**Cricetulus griseus Endoplasmic reticulum lectin (Os9)**

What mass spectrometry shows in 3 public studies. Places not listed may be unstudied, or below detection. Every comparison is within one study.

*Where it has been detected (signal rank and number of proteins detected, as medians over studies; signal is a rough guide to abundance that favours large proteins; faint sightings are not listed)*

CHO-K1GS cells; #2000 of 4700 (1 study)
CHO-K1 cells; #2000 of 4400 (3 studies, 1600 to 2500)

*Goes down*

stationary phase (168 h) vs exponential growth phase (96 h) — non-antibody-producing CHO-K1GS cells grown in shake-flask culture — 4.5x (n=4)